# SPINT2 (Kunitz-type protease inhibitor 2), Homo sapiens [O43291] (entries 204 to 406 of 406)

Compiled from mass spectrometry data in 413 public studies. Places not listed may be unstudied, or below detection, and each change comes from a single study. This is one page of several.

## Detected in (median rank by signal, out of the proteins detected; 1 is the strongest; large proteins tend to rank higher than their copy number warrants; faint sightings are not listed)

* lung; no. 4900 of 8800 (3 studies, 2300 to 6800)
* testis; no. 4000 of 5700 (1 study)
* KM12SM cells; no. 4400 of 6700 (1 study)
* embryonic stem cells; no. 4800 of 8100 (4 studies, 3400 to 6300)
* KM12C cells; no. 4500 of 6800 (1 study)
* HEK293 Flp-In cells; no. 5000 of 8400 (1 study)
* LNCaP AI cells; no. 4600 of 6700 (1 study)
* placenta barrier model; no. 4700 of 7000 (1 study)
* HaCaT cells; no. 4800 of 7500 (2 studies, 4600 to 5100)
* T-REx-293 cells; no. 5300 of 8900 (1 study)
* TEX cells; no. 4700 of 6800 (1 study)
* RC-K8 cells; no. 5100 of 7800 (1 study)
* Huh7 cells; no. 5700 of 9000 (2 studies, 4000 to 7500)
* foreskin fibroblasts; no. 5900 of 8800 (1 study)
* A375 cells; no. 6000 of 9000 (1 study)
* Merkel cell carcinoma xenograft tumor (Homo sapiens with Mus musculus); no. 6700 of 11000 (1 study)

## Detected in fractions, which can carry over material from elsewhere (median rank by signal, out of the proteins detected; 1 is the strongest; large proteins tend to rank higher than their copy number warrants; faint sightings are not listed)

* colorectal cancer organoids, culture medium; no. 180 of 3700 (1 study)
* BxPC-3 cells, extracellular vesicles (Homo sapiens with Rattus norvegicus); no. 160 of 960 (1 study)
* BxPC-3 cells, extracellular vesicles; no. 170 of 650 (1 study)
* seminal plasma, extracellular vesicles; no. 200 of 720 (1 study)
* Caco-2 cells, extracellular vesicles; no. 310 of 1700 (1 study)
* MCF7 cells, extracellular vesicles; no. 240 of 940 (1 study)
* SW480 cells, culture medium; no. 560 of 5100 (1 study)
* MDA-MB-231 cells, membranes; no. 550 of 4300 (1 study)
* breast cancer cell lines, culture medium; no. 340 of 1500 (1 study)
* BxPC-3 cells, culture medium; no. 480 of 2600 (1 study)
* PANC-1 cells, culture medium; no. 430 of 2000 (2 studies, 240 to 610)
* LS1034 cells, culture medium; no. 740 of 5700 (1 study)
* pancreatic cancer cell lines, nucleus; no. 620 of 2800 (1 study)
* urine, extracellular vesicles; no. 570 of 2200 (2 studies, 440 to 710)
* HCT116 cells, culture medium; no. 640 of 2500 (1 study)
* MDA-MB-231 cells, culture medium; no. 680 of 2700 (1 study)
* MDA-MB-468 cells, culture medium; no. 680 of 2400 (1 study)
* ascites, extracellular vesicles; no. 760 of 2900 (1 study)
* COLO 205 cells, culture medium; no. 660 of 2200 (1 study)
* Caco-2 cells, membranes; no. 730 of 2600 (1 study)
* pancreatic cancer cell lines, cell surface; no. 920 of 3600 (1 study)
* induced pluripotent stem cells, mitochondria-enriched membranes; no. 960 of 3300 (1 study)
* HCT116 cells, membranes; no. 1000 of 3800 (1 study)
* A549 cells, early endosomes (Homo sapiens with Influenza A virus); no. 1500 of 7400 (1 study)

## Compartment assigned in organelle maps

* plasma membrane; Flp-In 293 cells, iNeurons
* endoplasmic reticulum (UniProt gives cell membrane and cytoplasm); A549 cells

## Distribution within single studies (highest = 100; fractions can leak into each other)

* prostate cancer cell lines 100, endometrium cancer cell lines 70, biliary tract cancer cell lines 67, stomach cancer cell lines 64, down to autonomic ganglia cancer cell lines 3
* HCC70 cells 100, SK-BR-3 cells 97, HCC1954 cells 86, HCC1937 cells 77, down to BT-549 cells 42
* HCC1143 cells 100, MCF7 cells 78, HCC1419 cells 69, HCC38 cells 66, down to MDA-MB-157 cells 29
* HCC1599 cells 100, HCC1937 cells 73, MDA-MB-468 cells 57, MDA-MB-453 cells 48, down to BT-549 cells 21
* induced pluripotent stem cells 100, embryoid bodies 37, foreskin fibroblasts 11
* HT-29 cells 100, induced pluripotent stem cells 15, RKO cells 4
* COG-LL-317 cells 100, KARPAS-45 cells 82, MOLT-13 cells 58, P12-ICHIKAWA cells 49, down to ALL-PO cells 10
* COR-L24 cells 100, SU.86.86 cells 59, TT cells 15, KYSE-270 cells 9
* CAL-33 cells 100, Jurkat cells 8, HEK293T cells 1, SK-N-AS cells 1
* HuH-6 cells 100, PLC/PRF/5 cells 80, SNU-182 cells 19, SNU-387 cells 17, down to PH5CH hepatocytes 2
* A431 cells 100, MCF7 cells 86, NCI-H2030 cells 59, Jurkat cells 14, down to NCI-H1975 cells 5
* HPAC cells 100, PANC-1 cells 52, Panc 10.05 cells 49, AsPC-1 cells 39, down to MIA PaCa-2 cells 1
* MCF7 cells 100, A549 cells 65, LNCaP cells 25, Jurkat cells 4, down to GAMG cells 2
* Huh-6 cells 100, PLC/PRF/5 cells 80, SNU-182 cells 19, SNU-387 cells 17, down to PH5CM-LTb1 cells 2
* NCI-H1975 cells culture medium 100, NCI-H1437 cells culture medium 50, NCI-H23 cells culture medium 9
* CaOV3 cells 100, NIH:OVCAR-3 cells 73, OVSAHO cells 55, JHOC-5 cells 28, down to SK-OV-3 cells 8
* MOLM-16 cells 100, NOMO-1 cells 8
* MDA-MB-231 cells 100, MCF10A cells 16, BT-549 cells 1
* fractions of MDA-MB-231 cells: blebbisomes 100, motile vesicles 91, small extracellular vesicles 53, large extracellular vesicles 34

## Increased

* human 22Rv1 prostate cancer cells; long-term zinc treatment vs untreated: 4.9× (n=3)
* human A549 cells; NS1 G184R vs NS1 G184 virus (dsRNA-binding mutant, F103/M106 background): quantified only in dsRBD mutant FM G184R (n=6)
* extracellular vesicles isolated from human amniotic fluid; term vs second trimester gestation: 4.8× (n=6)
* surgically resected breast tissue from patients with triple-negative breast cancer; triple-negative breast tumor vs matched adjacent non-tumor tissue: 1.9× (n=9)
* human BT-12 atypical teratoid/rhabdoid tumor cells; KIF3A knockdown vs control siRNA: 1.8× (n=4)
* differentiated epithelial cells of human colon organoids grown in vitro vs stem cells of human colon organoids grown in vitro; differentiated cells vs stem cells: 1.7× (n=3)
* cultured human cells; covalent PIN1 inhibitor CL41 vs DMSO: 1.5× (n=2)
* cultured human cells; covalent PIN1 inhibitor CL71 vs DMSO: 1.3× (n=2)
* cultured human cells; STM METTL3 inhibitor vs DMSO: 1.7× (n=4)
* pan-cytokeratin-positive keratinocytes laser-microdissected from FFPE skin biopsies of people; toxic epidermal necrolysis vs healthy skin: 1.7× (n=5)
* microdissected parenchymal regions of pancreas from pancreatic ductal adenocarcinoma patients; neoplastic parenchyma vs histologically healthy acinar parenchyma: 2.6× (n=9)
* human Hap1 cells; chloroquine vs untreated: 17× (n=2)
* human Hap1 cells; chloroquine vs untreated, both DDI2 knockout: 5.2× (n=2)
* human HCT116 colorectal cancer cells; BRG1 knockout after 8 months vs early time point: 1.5× (n=2)
* human HEK293 cells; alternative oxidase expression vs none, in COX6B1 knockout cells: 3.8× (n=3, technical repeats)
* human HEK293 cells; AOX expression in COX6B1 knockout vs COX6B1 knockout: 4.8× (n=3)
* human HEK293 wild-type cells; hypoxia (1% O2, 1 week) vs normoxia (21% O2): 1.5× (n=3)
* human HEK293T cells; chronic heat stress 39 °C for 4 days vs 37 °C, wild type: 3.5× (n=3)
* human HepG2 cells; simvastatin (25 µM, 48 h) vs vehicle control: 4× (n=3, technical repeats)
* human induced pluripotent stem cells 201B7 vs human dermal fibroblasts HDF1388 in culture; iPSC 201B7 vs parental dermal fibroblasts: quantified only in iPSC (n=3)
* laser-microdissected inner epidermis (excluding stratum corneum) of human skin biopsies; lesional psoriasis skin vs healthy control skin: 1.7× (n=8)
* human induced pluripotent stem cells differentiated into keratinocytes in culture; day 17 of differentiation vs day 0: 1.5× (n=5)
* human Ff-I01 iPSCs differentiated into hepatocyte-like cells in 2D culture; day 4 of differentiation vs day 0 iPSCs: 1.7× (n=2)
* human Ff-I01 iPSCs differentiated into hepatocyte-like cells in 2D culture; day 7 of differentiation vs day 0 iPSCs: 3× (n=3)
* human Ff-I01 iPSCs differentiated into hepatocyte-like cells in 2D culture; day 9 of differentiation vs day 0 iPSCs: 3.3× (n=3)
* human Ff-I01 iPSCs differentiated into hepatocyte-like cells in 2D culture; day 11 of differentiation vs day 0 iPSCs: 4.6× (n=3); this study has 3 more such comparisons
* human LNCaP cells grown in charcoal-stripped serum medium; 10 nM R1881 vs ethanol vehicle: 1.7× (n=3)
* lung tissue of non-small cell lung cancer patients; lung tumor vs normal tumor-adjacent tissue: 2.2× (n=25)
* human MDA-MB-231 breast cancer cells; PLXNB2 siRNA knockdown vs control siRNA, both as clusters: 2× (n=3)
* human MDA-MB-231 breast cancer cells; palbociclib (7 days) vs DMSO, in serum-containing medium: 2.6× (n=2)
* human MDA-MB-231 breast cancer cells vs human MCF-10A breast epithelial cells; MDA-MB-231 triple-negative breast cancer cells vs non-tumorigenic MCF-10A cells: 6.3× (n=9)
* human MDA-MB-231 triple-negative breast cancer cells; radioresistant vs parental (radiosensitive): 2.6× (n=3)
* human MIA PaCa-2 pancreatic cancer cells; JPH203 plus MK-2206 vs JPH203 alone: 1.6× (n=3)
* culture supernatant of human N/TERT keratinocytes grown on fibronectin; HPV8-E7 wild type vs empty vector: 1.9× (n=6)
* human OCI-Ly18 diffuse large B cell lymphoma cells; EZH2 inhibitor vs DMSO: 2× (n=4)
* human OCI-Ly18 diffuse large B cell lymphoma cells; DOT1L inhibitor plus EZH2 inhibitor vs DMSO: 1.7× (n=4)
* human OCI-Ly8 diffuse large B cell lymphoma cells; EZH2 inhibitor vs DMSO: 1.6× (n=4)
* human OCI-Ly8 diffuse large B cell lymphoma cells; DOT1L inhibitor plus EZH2 inhibitor vs DMSO: 2× (n=4)
* human OVCAR3 ovarian cancer cells; wheldone (1 µM, 24 h) vs DMSO: 2.1× (n=3)
* pancreatic cells differentiated in vitro from human embryonic stem cell line HUES8; day 59 duct-like organoids vs day 13 pancreatic progenitors: 1.9× (n=3)
* human PaTu-8988T pancreatic cancer cells; 5 uM brequinar (24 h) vs DMSO: 1.5× (n=3)
* human PC3 cells; compound T (48 h) vs DMSO: 2.2× (n=3)
* laser-microdissected cells from formalin-fixed prostate tissue of a patient with signet ring cell carcinoma; signet ring carcinoma cells vs non-cancerous epithelial cells: 2.6× (n=3)
* small extracellular vesicles from human triple-negative breast cancer cells; chloroquine vs untreated: 1.9× (n=3)
* small extracellular vesicles from human triple-negative breast cancer cells; chloroquine vs untreated, both in MAP1LC3B knockout: 1.8× (n=2)
* human VCaP prostate cancer cells after 2 days in hormone-deprived medium; 1 nM R1881 for 28 h vs DMSO: 1.7× (n=3)

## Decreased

* human A549 lung epithelial cells; A. baumannii outer membrane vesicles (100 μg/ml, 3 h) vs PBS: 2.5× (n=5)
* human A549 lung adenocarcinoma cells; dexamethasone (1 µM, 48 h) vs untreated: 4× (n=4)
* human A549-ACE2 cells; tubercidin vs DMSO, SARS-CoV infected: 1.6× (n=4)
* human A549-ACE2 cells; tubercidin vs DMSO, SARS-CoV-2 infected: 1.8× (n=4)
* human A549-ACE2 cells; SARS-CoV-2 infection (24 h) vs uninfected: 1.7× (n=2)
* primary normal human bronchial epithelial cells (NHBE) grown in culture; SARS-CoV infection vs mock, both vehicle-treated: 1.6× (n=6)
* human BT-549 breast cancer cells vs human MCF-10A breast epithelial cells; BT-549 triple-negative breast cancer cells vs non-tumorigenic MCF-10A cells: 26× (n=9)
* human Calu-3 cells; SARS-CoV-2 infection (24 h) vs mock: 2.8× (n=3)
* human cerebral organoids derived from stem cells; day 25 vs day 0 of differentiation: 2.4× (n=4)
* human cerebral organoids derived from stem cells; day 43 vs day 0 of differentiation: 3.1× (n=4)
* human cerebral organoids derived from stem cells; day 70 vs day 0 of differentiation: 2.3× (n=4)
* human cerebral organoids derived from stem cells; day 120 vs day 0 of differentiation: 2.1× (n=4)
* embryoid bodies differentiated from human hi12 iPSCs vs human hi12 induced pluripotent stem cells; embryoid bodies vs iPSCs: 2.7× (n=3)
* embryoid bodies differentiated from human H9 embryonic stem cells vs human H9 embryonic stem cells; embryoid body differentiation vs undifferentiated stem cells: 1.8× (n=3)
* FACS-sorted erythroid cells from in vitro differentiation of human CD34+ hematopoietic stem and progenitor cells; polychromatophilic stage vs late basophilic stage: 1.7× (n=4)
* FACS-sorted erythroid cells from in vitro differentiation of human CD34+ hematopoietic stem and progenitor cells; orthochromatic stage vs polychromatophilic stage: 1.9× (n=4)
* human HCC827 lung adenocarcinoma cells; gefitinib-resistant HCC827/GR vs parental HCC827: 2.4× (n=3)
* human HEK293 cells; FLAG-UPF3A overexpression vs wild type: quantified only in wild type (n=4)
* human HEK293 cells; BI03058451 (1 µM, 24 h) vs DMSO: 5.3× (n=3)
* human HEK293 cells; cycloheximide (100 µg/ml, 24 h) vs DMSO: 5.8× (n=3)
* human HEK293 cells; CC-885 (1 µM, 24 h) vs DMSO: 5× (n=3)
* human HEK293 cells; COX6B1 knockout vs wild type: 6.3× (n=3)
* human HEK cells with inducible His-tagged AFG3L2; doxycycline-induced AFG3L2 E408Q vs uninduced (DMSO): 1.7× (n=5)
* mitoplasts from human HEK293 cells; ATPAF1, ATPAF2 and FMC1 triple knockout vs wild type: 2.3× (n=2)
* hepatic progenitor cells (day 9 of differentiation) derived from human embryonic stem cells; HNF4A DNA-binding domain deletion vs wild type, at day 9: 2.3× (n=4)
* immature hepatocytes (day 16 of differentiation) derived from human embryonic stem cells; HNF4A DNA-binding domain deletion vs wild type, at day 16: 2.3× (n=4)
* induced hepatocytes differentiated from human iPSCs in culture vs human induced pluripotent stem cells; induced hepatocytes vs iPSCs, both control: 1.5× (n=5)
* human hiPSC-derived Ngn2-induced neurons vs human hiPSCs; Ngn2-induced neurons (18 days) vs hiPSCs: 3.3× (n=2)
* human iPSC-derived NGN2-induced glutamatergic neurons; differentiation time point 10 vs time point 1: 3.3× (n=2)
* human iPSC-derived cells carrying doxycycline-inducible NGN2, cultured feeder-free; day 7 of neuronal induction vs undifferentiated iPSCs: 9.6× (n=3)
* human iPSC-derived cells carrying doxycycline-inducible NGN2, cultured feeder-free; day 14 of neuronal induction vs undifferentiated iPSCs: 4.1× (n=3)
* human KOLF2.1J iPSCs differentiated into neurons in culture; day 3 of neuronal differentiation vs undifferentiated iPSCs: 12× (n=5)
* human KOLF2.1J iPSCs differentiated into neurons in culture; day 7 of neuronal differentiation vs undifferentiated iPSCs: 12× (n=5)
* human KOLF2.1J iPSCs differentiated into neurons in culture; day 10 of neuronal differentiation vs undifferentiated iPSCs: 4.2× (n=5)
* human KOLF2.1J iPSCs differentiated into neurons in culture; day 14 of neuronal differentiation vs undifferentiated iPSCs: 1.7× (n=5)
* human KOLF2.1J iPSCs differentiated into neurons in culture; day 21 of neuronal differentiation vs undifferentiated iPSCs: 2× (n=5)
* human NGN3-inducible iPSC-derived neurons (NGN3m line) differentiated in culture; day 3 vs day 0 of doxycycline-induced NGN3 differentiation: quantified only in Day 0 (n=3)
* human NGN3-inducible iPSC-derived neurons (NGN3m line) differentiated in culture; day 5 vs day 0 of doxycycline-induced NGN3 differentiation: quantified only in Day 0 (n=3)
* human iPSC-derived (KOLF2.1J) neurons differentiated for 21 days; HSV-1 (MOI 0.1, 5 days) vs mock infection: 2.3× (n=3)
* human iPSC-derived (KOLF2.1J) neurons differentiated for 21 days; HSV-1 (MOI 1, 5 days) vs mock infection: 2.1× (n=3)
* human jejunal enteroids derived from adult stem cells; apical-out suspension culture vs Matrigel culture, both in differentiation medium for 6 days: 1.7× (n=4)
* human JMSU1 bladder cancer cells; erdafitinib-resistant vs parental: 3.1× (n=3)
* kidney organoids differentiated from human induced pluripotent stem cells; day 34 vs day 22 of differentiation: 4.4× (n=3)
* human LNCaP prostate cancer cells vs human RWPE-1 benign prostate epithelial cells; LNCaP prostate cancer cells vs benign RWPE-1 cells, both in MEM: 2.7× (n=3)
* human LNCaP cells; compound T (48 h) vs DMSO: 3.8× (n=3)
* human MCF7 breast cancer cells; tamoxifen-resistant (TAMR) vs parental, both serum-starved and unstimulated: 2.4× (n=3)
* human MDA-MB-231 breast cancer cells; Melbourne Medium vs conventional DMEM, both in 2D culture: 3.4× (n=4)
* human MDA-MB-231 breast cancer cells; BMH-21 (18 h) vs untreated: 1.6× (n=5)
* human MDA-MB-231 breast cancer cells; WEHI-092 (10 µM, 24 h) vs DMSO: 1.7× (n=5)
* human MDA-MB-231 breast cancer cells; WEHI-092 (10 µM, 24 h) vs DMSO: 1.6× (n=4)
* human MDA-MB-231 breast cancer cells; WEHI-092 (24 h) vs DMSO: 1.7× (n=5)
* in vitro polarized macrophages derived from blood monocytes of healthy donors; M1 polarization (LPS + IFN-gamma) vs M2 polarization (IL-4 + IL-13): quantified only in M2 macrophages (n=3)
* human NCI-H1944 lung adenocarcinoma cells; IFN-γ (24 h) vs no IFN-γ, both with PTP4A1 siRNA: 1.7× (n=3)
* human NCI-H1944 lung adenocarcinoma cells; IFN-γ (48 h) vs no IFN-γ, both with PTP4A1 siRNA: 1.3× (n=3)
* human OE33 oesophageal adenocarcinoma cells; radioresistant OE33R vs parental radiosensitive OE33P: 1.7× (n=4)
* human PaTu-8902 pancreatic cancer cells; 5 uM brequinar (7 days) vs DMSO: 2.8× (n=3)
* human PC3 prostate cancer cells vs human RWPE-1 benign prostate epithelial cells; PC3 prostate cancer cells vs benign RWPE-1 cells, both in MEM: 2.1× (n=3)
* human RWPE-1 benign prostate epithelial cells; KSFM vs MEM culture medium in RWPE-1 cells: 1.7× (n=3)
* human pluripotent stem cells differentiating into cerebral organoids; 1 day vs 0 min of differentiation: 1.5× (n=4)
* human pluripotent stem cells differentiating into cerebral organoids; 4 days vs 0 min of differentiation: 1.9× (n=4)
* human pluripotent stem cells differentiating into cerebral organoids; 8 days vs 0 min of differentiation: 2.3× (n=4)
* human SW620 colorectal cancer cells; oxaliplatin vs untreated, both with OGT knockdown: 2.9× (n=3)
* human SW620 colorectal adenocarcinoma cells vs human SW480 colorectal adenocarcinoma cells; SW620 vs SW480 cells: 1.7× (n=3)
* urine of adult people; CKD stage 5 vs healthy controls: 3.9× (n=6)
* urine of adult people; CKD stage 5 vs CKD stage 1: 2.7× (n=9)

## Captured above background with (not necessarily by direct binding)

* anti-HA pull-downs from human A549 cells constitutively expressing HA-tagged proteins; HA-calnexin pull-down vs HA tag alone, mock-infected: quantified only in CNX mock (n=4)
* anti-HA pull-downs from human A549 cells expressing HA-tagged viral proteins; HA-SARS-CoV-2 ORF3 pull-down vs control pull-down: quantified only in SARS2 ORF3 (n=4)
* anti-HA pull-downs from human A549 cells expressing HA-tagged viral proteins; HA-SARS-CoV-2 ORF8 pull-down vs control pull-down: quantified only in SARS2 ORF8 (n=4)
* streptavidin pull-downs of biotinylated proteins from CD9-knockout human A549 lung epithelial cells; CD9-TurboID vs cytosolic TurboID, 30 min biotin: quantified only in CD9 uninfected 30 min (n=3)
* streptavidin pull-downs of biotinylated proteins from CD9-knockout human A549 lung epithelial cells; CD9-TurboID vs cytosolic TurboID, 240 min biotin: quantified only in CD9 uninfected 240 min (n=3)
* tagged-bait pull-downs from human Flp-In T-REx 293 cells; ADAR1 p110 EAA mutant bait vs GFP control bait, no interferon: quantified only in p110 EAA untreated (n=3)
* immunoprecipitates from human HCT116 colon carcinoma cells; anti-p62 immunoprecipitation vs IgG control, trisomy 13 cells with bafilomycin A1: quantified only in 13/3 p62 BafA1 (n=4)
* immunoprecipitates from human HCT116 colon carcinoma cells; anti-p62 immunoprecipitation vs IgG control, tetrasomy 5 cells with bafilomycin A1: quantified only in 5/4 p62 BafA1 (n=4)
* streptavidin pull-downs of biotinylated proteins from human Flp-In T-REx 293 cells expressing TurboID fusions; TurboID-TMEM192 vs cytosolic TurboID-NES, both after starvation and replenishment: quantified only in TMEM192 replenished (n=3)
* lysosome immunoprecipitations from human 293T cells expressing tagged TMEM192; TMEM192-3xHA vs TMEM192-2xFLAG IP, in parental cells: quantified only in PAR HA LysoIP (n=4)
* lysosome immunoprecipitations from human 293T cells expressing tagged TMEM192; TMEM192-3xHA vs TMEM192-2xFLAG IP, in TECPR2 mutant cells: quantified only in MUT HA LysoIP (n=4)
* streptavidin pull-downs of newly synthesized extracellular matrix proteins from human NCI-H358 lung carcinoma cells grown in decellularized rat lung scaffolds; Ac4GalNAz-labelled pull-down vs vehicle (DMSO) pull-down: 6.7× (n=3)
* streptavidin pull-downs of newly synthesized extracellular matrix proteins from human NCI-H358 lung carcinoma cell tumoroids; Ac4GalNAz-labelled pull-down vs vehicle (DMSO) pull-down: quantified only in tumoroid Ac4GalNAz (n=4)
* probe-labelled, click-enriched proteins from human PANC-1 cells overexpressing ZDHHC20; ZDHHC20(Y181G) vs wild-type ZDHHC20, both labelled with 18-Bz probe: quantified only in Y181G mutant (n=4)
* anti-HA pull-downs from human SH-SY5Y cells stably expressing HA-FLAG-tagged proteins; HA-FLAG-CCNF pull-down vs HA-FLAG-TBC1D7 pull-down: quantified only in CCNF bait (n=3)

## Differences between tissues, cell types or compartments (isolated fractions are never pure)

* Homo sapiens A549 cells; late vs early endosomes, infected without amphotericin B: 2.1× lower (n=3)
* archival FFPE triple-negative breast cancer tissue, laser-microdissected cellular neighborhoods; immune-enriched vs tumor-enriched cellular neighborhood: 2.9× lower (n=4)
* Homo sapiens; cultured fibroblasts vs cultured keratinocytes: quantified only in keratinocytes (n=5)
* conditioned medium of human DiFi colorectal cancer cells grown in a 3D hollow-fiber bioreactor; heavy EVs vs small EVs: 3× higher (n=4)
* Homo sapiens; fibroblasts vs iPSCs: 8.9× lower (n=3)
* Homo sapiens; HCT116 vs HCT15 cells, both with BSA vehicle: 2.2× lower (n=6)
* Homo sapiens; HT-29 cells vs iPSCs: 6.8× higher (n=3)
* Homo sapiens; KURAMOCHI vs OVSAHO cells: 3.3× lower (n=6)
* Homo sapiens; KURAMOCHI vs NIHOVCAR3 cells: 4.7× lower (n=6)
* Homo sapiens; KURAMOCHI vs CAOV3 cells: 6.4× lower (n=6)
* extracellular vesicles from human MDA-MB-231 breast cancer cells; MoVes vs small EVs: 1.8× higher (n=3)
* human neural stem cells; nucleus vs cytosol: 2.4× higher (n=4)
* Homo sapiens; islets vs exocrine tissue, non-pregnant: 1.9× higher (n=6)
* Homo sapiens; PC3 vs 22RV1 cells, both vehicle controls in full medium: 5× lower (n=2)

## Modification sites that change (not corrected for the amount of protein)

* S119 phosphorylation (O43291): human MCF7 breast cancer cells; tamoxifen-resistant (TAMR) vs parental, both serum-starved and unstimulated: 15× lower (n=3)
* S237 phosphorylation (O43291): human PANC-1 pancreatic carcinoma cells; vvDD-IL2 vaccinia virus infection vs mock: 1.6× higher (n=4)